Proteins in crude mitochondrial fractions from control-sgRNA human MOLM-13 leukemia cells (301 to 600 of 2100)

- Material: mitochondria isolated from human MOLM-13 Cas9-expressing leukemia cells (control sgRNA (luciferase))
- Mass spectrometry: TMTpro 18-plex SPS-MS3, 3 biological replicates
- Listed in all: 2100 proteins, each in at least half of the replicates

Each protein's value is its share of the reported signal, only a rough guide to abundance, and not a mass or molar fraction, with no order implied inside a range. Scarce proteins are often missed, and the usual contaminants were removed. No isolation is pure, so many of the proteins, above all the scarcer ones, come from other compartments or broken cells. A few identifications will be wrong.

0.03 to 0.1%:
- AARS1 – Alanine--tRNA ligase, cytoplasmic; known location: cytoplasm and nucleus
- ABCE1 – ATP-binding cassette sub-family E member 1; known location: cytoplasm and mitochondrion
- ACBD3 – Golgi resident protein GCP60; known location: Golgi and mitochondrion
- ACSF3 – Malonate--CoA ligase ACSF3, mitochondrial; known location: mitochondrion
- ACTC1 – Actin, alpha cardiac muscle 1; known location: cytoplasm and cytoskeleton
- ACTR2 – Actin-related protein 2; known location: cytoplasm and cytoskeleton
- ADA2 – Adenosine deaminase 2; known location: secreted
- ADAR – Double-stranded RNA-specific adenosine deaminase; known location: cytoplasm and nucleus
- ADH5 – Alcohol dehydrogenase class-3; known location: cytoplasm
- ADK – Adenosine kinase; known location: nucleus and cytoplasm
- AK2 – Adenylate kinase 2, mitochondrial; known location: mitochondrion
- ANXA11 – Annexin A11; known location: cytoplasm and melanosome
- AP3D1 – AP-3 complex subunit delta-1; known location: cytoplasm and Golgi
- APRT – Adenine phosphoribosyltransferase; known location: cytoplasm
- ARCN1 – Coatomer subunit delta; known location: cytoplasm and Golgi
- ARF3 – ADP-ribosylation factor 3; known location: Golgi and cytoplasm
- ARHGDIA – Rho GDP-dissociation inhibitor 1; known location: cytoplasm
- ARHGDIB – Rho GDP-dissociation inhibitor 2; known location: cytoplasm and cytosol
- ARHGEF2 – Rho guanine nucleotide exchange factor 2; known location: cytoplasm and cytoskeleton
- ARID3A – AT-rich interactive domain-containing protein 3A; known location: nucleus and cytoplasm
- ARMT1 – Damage-control phosphatase ARMT1
- ATAD1 – Outer mitochondrial transmembrane helix translocase; known location: mitochondrion and peroxisome
- ATIC – Bifunctional purine biosynthesis protein ATIC; known location: cytoplasm and cytosol
- ATL3 – Atlastin-3; known location: endoplasmic reticulum
- ATP1B3 – Sodium/potassium-transporting ATPase subunit beta-3; known location: apical cell membrane and basolateral cell membrane
- ATP23 – Mitochondrial inner membrane protease ATP23 homolog
- ATP2A2 – Sarcoplasmic/endoplasmic reticulum calcium ATPase 2; known location: endoplasmic reticulum and sarcoplasmic reticulum membrane
- ATP5MG – ATP synthase F(0) complex subunit g, mitochondrial; known location: mitochondrion
- ATP6V0A1 – V-type proton ATPase 116 kDa subunit a 1; known location: cytoplasmic vesicle and clathrin-coated vesicle membrane
- BCAP31 – B-cell receptor-associated protein 31; known location: endoplasmic reticulum
- BSG – Basigin; known location: melanosome and cell membrane
- CAPG – Macrophage-capping protein; known location: nucleus and cytoplasm
- CAPZB – F-actin-capping protein subunit beta; known location: cytoplasm and cytoskeleton
- CBR1 – Carbonyl reductase [NADPH] 1; known location: cytoplasm
- CCDC47 – PAT complex subunit CCDC47; known location: endoplasmic reticulum and rough endoplasmic reticulum membrane
- CCDC51 – Mitochondrial potassium channel; known location: mitochondrion
- CDK5 – Cyclin-dependent kinase 5; known location: cytoplasm and nucleus
- CHCHD3 – MICOS complex subunit MIC19; known location: mitochondrion and cytoplasm
- CHID1 – Chitinase domain-containing protein 1; known location: secreted and lysosome
- CISD2 – CDGSH iron-sulfur domain-containing protein 2; known location: endoplasmic reticulum and mitochondrion
- CLPTM1L – Lipid scramblase CLPTM1L; known location: endoplasmic reticulum
- COMT – Catechol O-methyltransferase; known location: cytoplasm and cell membrane
- COPA – Coatomer subunit alpha; known location: cytoplasm and Golgi
- COPB2 – Coatomer subunit beta'; known location: cytoplasm and cytosol
- COPG1 – Coatomer subunit gamma-1; known location: cytoplasm and Golgi
- COQ9 – Ubiquinone biosynthesis protein COQ9, mitochondrial; known location: mitochondrion
- COX5B – Cytochrome c oxidase subunit 5B, mitochondrial; known location: mitochondrion
- COX7A2 – Cytochrome c oxidase subunit 7A2, mitochondrial; known location: mitochondrion
- CPD – Carboxypeptidase D; known location: cell membrane
- CPT1A – Carnitine O-palmitoyltransferase 1, liver isoform; known location: mitochondrion
- CTPS1 – CTP synthase 1; known location: cytoplasm and cytosol
- CTSC – Dipeptidyl peptidase 1; known location: lysosome
- CYC1 – Cytochrome c1, heme protein, mitochondrial; known location: mitochondrion
- DDOST – Dolichyl-diphosphooligosaccharide--protein glycosyltransferase 48 kDa subunit; known location: endoplasmic reticulum
- DDX1 – ATP-dependent RNA helicase DDX1; known location: nucleus and cytoplasm
- DDX17 – Probable ATP-dependent RNA helicase DDX17; known location: nucleus and nucleolus
- DDX18 – ATP-dependent RNA helicase DDX18; known location: nucleus and nucleolus
- DDX47 – Probable ATP-dependent RNA helicase DDX47; known location: nucleus and nucleolus
- DECR1 – 2,4-dienoyl-CoA reductase [(3E)-enoyl-CoA-producing], mitochondrial; known location: mitochondrion
- DGLUCY – D-glutamate cyclase, mitochondrial; known location: mitochondrion
- DIAPH1 – Protein diaphanous homolog 1; known location: cell membrane and cell projection
- DLST – Dihydrolipoyllysine-residue succinyltransferase component of 2-oxoglutarate dehydrogenase complex, mitochondrial; known location: mitochondrion and nucleus
- DNAJB11 – DnaJ homolog subfamily B member 11; known location: endoplasmic reticulum
- DOCK2 – Dedicator of cytokinesis protein 2; known location: endomembrane system and cytoplasm
- DPP7 – Dipeptidyl peptidase 2; known location: lysosome and cytoplasmic vesicle
- DPYSL2 – Dihydropyrimidinase-related protein 2; known location: cytoplasm and cytosol
- DTYMK – Thymidylate kinase
- DYSF – Dysferlin; known location: cell membrane and sarcolemma
- ECH1 – Delta(3,5)-Delta(2,4)-dienoyl-CoA isomerase, mitochondrial; known location: mitochondrion and peroxisome
- EEA1 – Early endosome antigen 1; known location: cytoplasm and early endosome membrane
- EEF1D – Elongation factor 1-delta; known location: nucleus
- EFTUD2 – 116 kDa U5 small nuclear ribonucleoprotein component; known location: nucleus
- EIF3B – Eukaryotic translation initiation factor 3 subunit B; known location: cytoplasm and stress granule
- EIF3C – Eukaryotic translation initiation factor 3 subunit C; known location: cytoplasm
- ELOC – Elongin-C; known location: nucleus
- EMC1 – ER membrane protein complex subunit 1; known location: endoplasmic reticulum
- EPB41L2 – Band 4.1-like protein 2; known location: cytoplasm and cytoskeleton
- ERP44 – Endoplasmic reticulum resident protein 44; known location: endoplasmic reticulum
- FARSB – Phenylalanine--tRNA ligase beta subunit; known location: cytoplasm
- FEN1 – Flap endonuclease 1; known location: nucleus and nucleolus
- FKBP8 – Peptidyl-prolyl cis-trans isomerase FKBP8; known location: mitochondrion
- FN1 – Fibronectin; known location: secreted and extracellular space
- GALNT1 – Polypeptide N-acetylgalactosaminyltransferase 1; known location: Golgi and secreted
- GART – Trifunctional purine biosynthetic protein adenosine-3
- GATD3B – Putative glutamine amidotransferase-like class 1 domain-containing protein 3B, mitochondrial
- GGH – Gamma-glutamyl hydrolase; known location: secreted and extracellular space
- GNB1 – Guanine nucleotide-binding protein G(I)/G(S)/G(T) subunit beta-1
- GOLIM4 – Golgi integral membrane protein 4; known location: Golgi and endosome membrane
- GSTO1 – Glutathione S-transferase omega-1; known location: cytoplasm and cytosol
- GTF2I – General transcription factor II-I; known location: cytoplasm and nucleus
- H2AZ2 – Histone H2A.V; known location: nucleus and chromosome
- H3-3A – Histone H3.3; known location: nucleus and chromosome
- HADH – Hydroxyacyl-coenzyme A dehydrogenase, mitochondrial; known location: mitochondrion
- HBS1L – HBS1-like protein; known location: cytoplasm
- HEXA – Beta-hexosaminidase subunit alpha; known location: lysosome
- HIBCH – 3-hydroxyisobutyryl-CoA hydrolase, mitochondrial; known location: mitochondrion
- HIP1 – Huntingtin-interacting protein 1; known location: cytoplasm and nucleus
- HLA-C – HLA class I histocompatibility antigen, C alpha chain; known location: cell membrane and endoplasmic reticulum
- HMGB1 – High mobility group protein B1; known location: nucleus and chromosome
- HNRNPH2 – Heterogeneous nuclear ribonucleoprotein H2; known location: nucleus and nucleoplasm
- HNRNPR – Heterogeneous nuclear ribonucleoprotein R; known location: nucleus and microsome
- HSDL2 – Hydroxysteroid dehydrogenase-like protein 2; known location: peroxisome and mitochondrion
- HSPA4 – Heat shock 70 kDa protein 4; known location: cytoplasm
- HSPB1 – Heat shock protein beta-1; known location: cytoplasm and nucleus
- IARS1 – Isoleucine--tRNA ligase, cytoplasmic; known location: cytoplasm and cytosol
- IDH3B – Isocitrate dehydrogenase [NAD] subunit beta, mitochondrial; known location: mitochondrion
- IL4I1 – L-amino-acid oxidase; known location: secreted and lysosome
- IPO5 – Importin-5; known location: cytoplasm and nucleus
- IQGAP1 – Ras GTPase-activating-like protein IQGAP1; known location: cell membrane and nucleus
- IQGAP2 – Ras GTPase-activating-like protein IQGAP2
- ITGA5 – Integrin alpha-5; known location: cell membrane and cell junction
- IVD – Isovaleryl-CoA dehydrogenase, mitochondrial; known location: mitochondrion
- KPNB1 – Importin subunit beta-1; known location: cytoplasm and nucleus
- LACTB2 – Endoribonuclease LACTB2; known location: mitochondrion
- LASP1 – LIM and SH3 domain protein 1; known location: cytoplasm and cell cortex
- LBR – Delta(14)-sterol reductase LBR; known location: nucleus and endoplasmic reticulum
- LDHB – L-lactate dehydrogenase B chain; known location: cytoplasm and mitochondrion
- LETM1 – Mitochondrial proton/calcium exchanger protein; known location: mitochondrion
- LMAN1 – Protein ERGIC-53; known location: endoplasmic reticulum and Golgi
- LMAN2 – Vesicular integral-membrane protein VIP36; known location: endoplasmic reticulum and Golgi
- LMNA – Prelamin-A/C; known location: nucleus and nucleoplasm
- LNPEP – Leucyl-cystinyl aminopeptidase; known location: cell membrane and secreted
- LRRC59 – Leucine-rich repeat-containing protein 59; known location: microsome membrane and endoplasmic reticulum
- LYN – Tyrosine-protein kinase Lyn; known location: cell membrane and nucleus
- LYZ – Lysozyme C; known location: secreted
- MAGOH – Protein mago nashi homolog; known location: nucleus and cytoplasm
- MAPK14 – Mitogen-activated protein kinase 14; known location: cytoplasm and nucleus
- MARS1 – Methionine--tRNA ligase, cytoplasmic; known location: cytoplasm and cytosol
- MCM2 – DNA replication licensing factor MCM2; known location: nucleus and chromosome
- MCM5 – DNA replication licensing factor MCM5; known location: nucleus and chromosome
- MCMBP – Mini-chromosome maintenance complex-binding protein; known location: nucleus
- ME2 – NAD-dependent malic enzyme, mitochondrial; known location: mitochondrion
- MFN2 – Mitofusin-2; known location: mitochondrion
- MGAT2 – Alpha-1,6-mannosyl-glycoprotein 2-beta-N-acetylglucosaminyltransferase; known location: Golgi
- MIA3 – Transport and Golgi organization protein 1 homolog; known location: endoplasmic reticulum
- MLEC – Malectin; known location: endoplasmic reticulum
- MPO – Myeloperoxidase; known location: lysosome
- MRPL11 – Large ribosomal subunit protein uL11m; known location: mitochondrion
- MRPL20 – Large ribosomal subunit protein bL20m; known location: mitochondrion
- MRPL39 – Large ribosomal subunit protein mL39; known location: mitochondrion
- MRPL48 – Large ribosomal subunit protein mL48; known location: mitochondrion
- MRPL58 – Large ribosomal subunit protein mL62; known location: mitochondrion
- MRPS26 – Small ribosomal subunit protein mS26; known location: mitochondrion
- MRPS28 – Small ribosomal subunit protein bS1m; known location: mitochondrion
- MRPS34 – Small ribosomal subunit protein mS34; known location: mitochondrion
- MRPS5 – Small ribosomal subunit protein uS5m; known location: mitochondrion
- MT-CO2 – Cytochrome c oxidase subunit 2; known location: mitochondrion
- MTCH2 – Mitochondrial carrier homolog 2; known location: mitochondrion
- MTIF3 – Translation initiation factor IF-3, mitochondrial; known location: mitochondrion
- NADK2 – NAD kinase 2, mitochondrial; known location: mitochondrion
- NAT10 – RNA cytidine acetyltransferase; known location: nucleus and nucleolus
- NCKAP1L – Nck-associated protein 1-like; known location: cell membrane and cytoplasm
- NCLN – BOS complex subunit NCLN; known location: endoplasmic reticulum
- NDUFA10 – NADH dehydrogenase [ubiquinone] 1 alpha subcomplex subunit 10, mitochondrial; known location: mitochondrion
- NDUFA4 – Cytochrome c oxidase subunit NDUFA4; known location: mitochondrion
- NDUFA6 – NADH dehydrogenase [ubiquinone] 1 alpha subcomplex subunit 6; known location: mitochondrion
- NDUFAF1 – Complex I intermediate-associated protein 30, mitochondrial; known location: mitochondrion
- NIPSNAP3A – Protein NipSnap homolog 3A; known location: cytoplasm and cytosol
- NLN – Neurolysin, mitochondrial; known location: mitochondrion and cytoplasm
- NOP56 – Nucleolar protein 56; known location: nucleus and nucleolus
- NPTN – Neuroplastin; known location: cell membrane and postsynaptic density
- NT5DC2 – 5'-nucleotidase domain-containing protein 2; known location: cytoplasm
- NUDC – Nuclear migration protein nudC; known location: cytoplasm and cytoskeleton
- NUDT19 – Acyl-coenzyme A diphosphatase NUDT19; known location: peroxisome
- OGDH – 2-oxoglutarate dehydrogenase complex component E1; known location: mitochondrion and nucleus
- OLA1 – Obg-like ATPase 1; known location: cytoplasm and nucleus
- OPA1 – Dynamin-like GTPase OPA1, mitochondrial; known location: mitochondrion
- OSBPL8 – Oxysterol-binding protein-related protein 8; known location: endoplasmic reticulum and nucleus
- OXA1L – Mitochondrial inner membrane protein OXA1L; known location: mitochondrion
- PA2G4 – Proliferation-associated protein 2G4; known location: cytoplasm and nucleus
- PAICS – Bifunctional phosphoribosylaminoimidazole carboxylase/phosphoribosylaminoimidazole succinocarboxamide synthetase
- PARK7 – Parkinson disease protein 7; known location: cell membrane and cytoplasm
- PC – Pyruvate carboxylase, mitochondrial; known location: mitochondrion
- PCBP1 – Poly(rC)-binding protein 1; known location: nucleus and cytoplasm
- PDCD6IP – Programmed cell death 6-interacting protein; known location: cytoplasm and cytosol
- PDHA1 – Pyruvate dehydrogenase E1 component subunit alpha, somatic form, mitochondrial; known location: mitochondrion
- PDHB – Pyruvate dehydrogenase E1 component subunit beta, mitochondrial; known location: mitochondrion
- PDIA6 – Protein disulfide-isomerase A6; known location: endoplasmic reticulum and cell membrane
- PDLIM1 – PDZ and LIM domain protein 1; known location: cytoplasm and cytoskeleton
- PGAM1 – Phosphoglycerate mutase 1
- PHF6 – PHD finger protein 6; known location: nucleus and nucleolus
- PHGDH – D-3-phosphoglycerate dehydrogenase
- PITRM1 – Presequence protease, mitochondrial; known location: mitochondrion
- PPA1 – Inorganic pyrophosphatase; known location: cytoplasm
- PPIB – Peptidyl-prolyl cis-trans isomerase B; known location: virion and endoplasmic reticulum
- PPIF – Peptidyl-prolyl cis-trans isomerase F, mitochondrial; known location: mitochondrion
- PPP1CA – Serine/threonine-protein phosphatase PP1-alpha catalytic subunit; known location: cytoplasm and nucleus
- PRDX3 – Thioredoxin-dependent peroxide reductase, mitochondrial; known location: mitochondrion and cytoplasm
- PRKCSH – Glucosidase 2 subunit beta; known location: endoplasmic reticulum
- PRMT1 – Protein arginine N-methyltransferase 1; known location: nucleus and nucleoplasm
- PSAP – Prosaposin; known location: lysosome and secreted
- PSIP1 – PC4 and SFRS1-interacting protein; known location: nucleus
- PSMD2 – 26S proteasome non-ATPase regulatory subunit 2
- PTCD3 – Small ribosomal subunit protein mS39; known location: mitochondrion
- PTPN6 – Tyrosine-protein phosphatase non-receptor type 6; known location: cytoplasm and nucleus
- PYGL – Glycogen phosphorylase, liver form; known location: cytoplasm and cytosol
- QARS1 – Glutamine--tRNA ligase; known location: cytoplasm and cytosol
- RAB11B – Ras-related protein Rab-11B; known location: recycling endosome membrane and cytoplasmic vesicle
- RAB21 – Ras-related protein Rab-21; known location: endoplasmic reticulum and Golgi
- RAB2A – Ras-related protein Rab-2A; known location: endoplasmic reticulum and melanosome
- RAB5B – Ras-related protein Rab-5B; known location: cell membrane and early endosome membrane
- RAB6A – Ras-related protein Rab-6A; known location: Golgi and cytoplasmic vesicle
- RAC2 – Ras-related C3 botulinum toxin substrate 2; known location: cytoplasm
- RAE1 – mRNA export factor RAE1; known location: cytoplasm and nucleus
- RAP1GDS1 – Rap1 GTPase-GDP dissociation stimulator 1; known location: cytoplasm and cytosol
- RARS1 – Arginine--tRNA ligase, cytoplasmic; known location: cytoplasm and cytosol
- RBBP4 – Histone-binding protein RBBP4; known location: nucleus and chromosome
- RBM14 – RNA-binding protein 14; known location: nucleus and nucleolus
- RCC2 – Protein RCC2; known location: nucleus and nucleolus
- RHOC – Rho-related GTP-binding protein RhoC; known location: cell membrane and cleavage furrow
- RHOT1 – Mitochondrial Rho GTPase 1; known location: mitochondrion
- RNASET2 – Ribonuclease T2; known location: secreted and lysosome
- RNH1 – Ribonuclease inhibitor; known location: cytoplasm and nucleus
- RNPEP – Aminopeptidase B; known location: secreted
- RPL10A – Large ribosomal subunit protein uL1; known location: cytoplasm
- RPL17 – Large ribosomal subunit protein uL22; known location: cytoplasm
- RPL18 – Large ribosomal subunit protein eL18; known location: cytoplasm and cytosol
- RPL18A – Large ribosomal subunit protein eL20; known location: cytoplasm
- RPL23A – Large ribosomal subunit protein uL23; known location: cytoplasm and nucleus
- RPL24 – Large ribosomal subunit protein eL24; known location: cytoplasm
- RPL5 – Large ribosomal subunit protein uL18; known location: cytoplasm and nucleus
- RPL9 – Large ribosomal subunit protein uL6; known location: cytoplasm
- RPLP2 – Large ribosomal subunit protein P2
- RPS15A – Small ribosomal subunit protein uS8; known location: cytoplasm and nucleus
- RPS16 – Small ribosomal subunit protein uS9; known location: cytoplasm and nucleus
- RPS19 – Small ribosomal subunit protein eS19; known location: cytoplasm and nucleus
- RPS23 – Small ribosomal subunit protein uS12; known location: cytoplasm and cytosol
- RPS24 – Small ribosomal subunit protein eS24; known location: cytoplasm and nucleus
- RPS27 – Small ribosomal subunit protein eS27; known location: cytoplasm and nucleus
- RPS6 – Small ribosomal subunit protein eS6; known location: cytoplasm and nucleus
- RPS7 – Small ribosomal subunit protein eS7; known location: cytoplasm and cytoskeleton
- RPS8 – Small ribosomal subunit protein eS8; known location: cytoplasm and membrane
- RRBP1 – Ribosome-binding protein 1; known location: endoplasmic reticulum
- RTN4 – Reticulon-4; known location: endoplasmic reticulum and cell membrane
- RTRAF – RNA transcription, translation and transport factor protein; known location: nucleus and cytoplasm
- RUFY1 – RUN and FYVE domain-containing protein 1; known location: early endosome membrane
- RUVBL1 – RuvB-like 1; known location: nucleus and nucleoplasm
- RUVBL2 – RuvB-like 2; known location: nucleus and nucleoplasm
- SAMM50 – Sorting and assembly machinery component 50 homolog; known location: mitochondrion and cytoplasm
- SARS2 – Serine--tRNA ligase, mitochondrial; known location: mitochondrion
- SEC11C – Signal peptidase complex catalytic subunit SEC11C; known location: endoplasmic reticulum
- SEC22B – Vesicle-trafficking protein SEC22b; known location: endoplasmic reticulum and Golgi
- SEC23B – Protein transport protein Sec23B; known location: cytoplasmic vesicle and copii-coated vesicle membrane
- SEC23IP – SEC23-interacting protein; known location: cytoplasmic vesicle and copii-coated vesicle membrane
- SEPTIN7 – Septin-7; known location: cytoplasm and chromosome
- SET – Protein SET; known location: cytoplasm and cytosol
- SF3B2 – Splicing factor 3B subunit 2; known location: nucleus
- SFPQ – Splicing factor, proline- and glutamine-rich; known location: nucleus and cytoplasm
- SFXN3 – Sideroflexin-3; known location: mitochondrion
- SLC16A3 – Monocarboxylate transporter 4; known location: cell membrane and basolateral cell membrane
- SLC25A19 – Mitochondrial thiamine pyrophosphate carrier; known location: mitochondrion
- SLC25A5 – ADP/ATP translocase 2; known location: mitochondrion and membrane
- SOD1 – Superoxide dismutase [Cu-Zn]; known location: cytoplasm and nucleus
- SPCS2 – Signal peptidase complex subunit 2; known location: endoplasmic reticulum
- SPTAN1 – Spectrin alpha chain, non-erythrocytic 1; known location: cytoplasm and cytoskeleton
- SPTBN1 – Spectrin beta chain, non-erythrocytic 1; known location: cytoplasm and cytoskeleton
- SRP68 – Signal recognition particle subunit SRP68; known location: cytoplasm and nucleus
- SRP72 – Signal recognition particle subunit SRP72; known location: cytoplasm and endoplasmic reticulum
- SRPRB – Signal recognition particle receptor subunit beta; known location: endoplasmic reticulum
- SSR1 – Translocon-associated protein subunit alpha; known location: endoplasmic reticulum
- STING1 – Stimulator of interferon genes protein; known location: endoplasmic reticulum and cytoplasm
- STIP1 – Stress-induced-phosphoprotein 1; known location: cytoplasm and nucleus
- STT3A – Dolichyl-diphosphooligosaccharide--protein glycosyltransferase subunit STT3A; known location: endoplasmic reticulum
- SUCLA2 – Succinate--CoA ligase [ADP-forming] subunit beta, mitochondrial; known location: mitochondrion
- SUPT5H – Transcription elongation factor SPT5; known location: nucleus
- SUPV3L1 – ATP-dependent RNA helicase SUPV3L1, mitochondrial; known location: nucleus and mitochondrion
- SYK – Tyrosine-protein kinase SYK; known location: cell membrane and cytoplasm
- TAGLN2 – Transgelin-2
- TARS2 – Threonine--tRNA ligase, mitochondrial; known location: mitochondrion
- TBRG4 – FAST kinase domain-containing protein 4; known location: mitochondrion
- TECR – Very-long-chain enoyl-CoA reductase; known location: endoplasmic reticulum
- TIMM50 – Mitochondrial import inner membrane translocase subunit TIM50; known location: mitochondrion and nucleus
- TKT – Transketolase
- TMED2 – Transmembrane emp24 domain-containing protein 2; known location: cytoplasmic vesicle membrane and cytoplasmic vesicle
- TMED7 – Transmembrane emp24 domain-containing protein 7; known location: endoplasmic reticulum and Golgi
- TMED9 – Transmembrane emp24 domain-containing protein 9; known location: endoplasmic reticulum and Golgi
- TMX1 – Thioredoxin-related transmembrane protein 1; known location: endoplasmic reticulum and mitochondrion
- TMX3 – Protein disulfide-isomerase TMX3; known location: endoplasmic reticulum
- TOMM40 – Mitochondrial import receptor subunit TOM40 homolog; known location: mitochondrion
- TOR1AIP1 – Torsin-1A-interacting protein 1; known location: nucleus
- TPP2 – Tripeptidyl-peptidase 2; known location: cytoplasm and nucleus
- TPR – Nucleoprotein TPR; known location: nucleus and nuclear pore complex
- TRAPPC8 – Trafficking protein particle complex subunit 8; known location: Golgi
- TRMT10C – tRNA methyltransferase 10 homolog C; known location: mitochondrion
- TSFM – Elongation factor Ts, mitochondrial; known location: mitochondrion
- TUBB6 – Tubulin beta-6 chain; known location: cytoplasm and cytoskeleton
- TXNDC5 – Thioredoxin domain-containing protein 5; known location: endoplasmic reticulum
- UBA1 – Ubiquitin-like modifier-activating enzyme 1; known location: cytoplasm and mitochondrion
- UFL1 – E3 UFM1-protein ligase 1; known location: endoplasmic reticulum and cytoplasm
- UGGT1 – UDP-glucose:glycoprotein glucosyltransferase 1; known location: endoplasmic reticulum
- UMPS – Uridine 5'-monophosphate synthase
- UNC13D – Protein unc-13 homolog D; known location: cytoplasm and membrane
- UQCRFS1 – Cytochrome b-c1 complex subunit Rieske, mitochondrial; known location: mitochondrion
- UQCRQ – Cytochrome b-c1 complex subunit 8; known location: mitochondrion
- VPS26A – Vacuolar protein sorting-associated protein 26A; known location: cytoplasm and endosome membrane
- VPS35 – Vacuolar protein sorting-associated protein 35; known location: cytoplasm and membrane
- VPS4B – Vacuolar protein sorting-associated protein 4B; known location: late endosome membrane
- WARS1 – Tryptophan--tRNA ligase, cytoplasmic; known location: cytoplasm
- WDR1 – WD repeat-containing protein 1; known location: cytoplasm and cytoskeleton
- YWHAG – 14-3-3 protein gamma; known location: cytoplasm and cytosol